Arabidopsis thaliana RABD1, Ras-related protein RABD1

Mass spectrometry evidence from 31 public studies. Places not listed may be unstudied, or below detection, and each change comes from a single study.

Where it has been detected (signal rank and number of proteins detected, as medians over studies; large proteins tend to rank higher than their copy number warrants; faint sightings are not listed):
- shoot: #640 of 6000 (3 studies, 260 to 2300)
- seed: #630 of 4400 (2 studies, 610 to 650)
- root: #1000 of 5700 (6 studies, 140 to 3100)
- dry seed: #800 of 2800 (1 study)
- rosette: #1200 of 4600 (2 studies, 680 to 1700)
- cultured cells: #2000 of 5100 (2 studies, 1800 to 2100)
- seedling: #2400 of 5200 (10 studies, middle half 1300 to 3700)
- leaf epidermis: #2300 of 3700 (1 study)
- cell suspension culture: #2800 of 4800 (1 study)
- whole plant: #3600 of 6500 (3 studies, 2400 to 4700)

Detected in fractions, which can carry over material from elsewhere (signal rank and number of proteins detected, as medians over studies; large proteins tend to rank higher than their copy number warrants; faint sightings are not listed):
- seed, monosomes: #360 of 6300 (1 study)
- seed, polysomes: #440 of 5300 (1 study)
- cultured cells, clathrin-coated vesicles: #630 of 3400 (1 study)

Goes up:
- seeds of Arabidopsis thaliana accession Cvi-0 | imbibed (48 h) vs after-ripened seeds, monosomal fraction | 2-fold (n=3)
- seedlings of Arabidopsis thaliana Col-0 | 150 mM NaCl for 2 days vs untreated, in Col-0 | 1.7-fold (n=3)

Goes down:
- whole seedlings of Arabidopsis thaliana Col-0 grown 3 days in the dark | 72 h white light vs 0 h (etiolated) | 1.9-fold (n=3)
- Arabidopsis thaliana Col-0 plants | carbon starvation vs control with carbon | 1.7-fold (n=4)
- Arabidopsis thaliana plants | nitrogen starvation vs control with nitrogen, in atg7 knockout | 2.3-fold (n=4)

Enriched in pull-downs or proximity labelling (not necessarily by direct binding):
- anti-FLAG pull-downs from roots of Arabidopsis thaliana fei1fei2 seedlings | FLAG-tagged wild-type HSP70-1 pull-down vs untagged control | 2.3-fold (n=6)

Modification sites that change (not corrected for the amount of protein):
- K55 ubiquitination (K-ε-GG) (Q9ZRE2): 10-day-old Arabidopsis thaliana seedlings | dexamethasone (10 µM, 6 h, VND7 induction) vs mock, in VND7-VP16-GR line | quantified only in VND7 mock (n=4)